# Gastrin-releasing peptide receptor (GRPR) in Homo sapiens

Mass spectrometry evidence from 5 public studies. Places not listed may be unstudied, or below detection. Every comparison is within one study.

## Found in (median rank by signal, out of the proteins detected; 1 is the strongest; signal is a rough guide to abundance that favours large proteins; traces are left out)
- induced pluripotent stem cells | rank 4700 of 9600 (1 study)
- embryoid bodies | rank 5200 of 9500 (1 study)
- PC-3 cells | rank 6100 of 9000 (1 study)

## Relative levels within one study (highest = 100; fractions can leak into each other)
- T47D cells 100, HCC1419 cells 53, MDA-MB-157 cells 47, CAL-51 cells 45, down to MCF7 cells 28

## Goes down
- embryoid bodies differentiated from human H9 embryonic stem cells vs human H9 embryonic stem cells; embryoid body differentiation vs undifferentiated stem cells: 1.6x (n=3)
- NP-40-soluble fraction of human IMR90 lung fibroblasts; replicative senescent vs proliferative: quantified only in Proliferative (n=4)
- NP-40-soluble fraction of human IMR90 lung fibroblasts; replicative senescent vs proliferative, both ATP-supplemented: quantified only in Proliferative ATP (n=4)
- proliferative early-passage human IMR90 lung fibroblasts; serum starvation (0.01% FBS, 1 day) vs complete medium: quantified only in untreated (n=3)
- human PaTu-8902 pancreatic cancer cells; 500 nM brequinar (7 days) vs DMSO: 1.4x (n=3)
- human PaTu-8902 pancreatic cancer cells; 5 uM brequinar (7 days) vs DMSO: 1.6x (n=3)
- human PC3 cells; compound T (48 h) vs DMSO: 2.4x (n=3)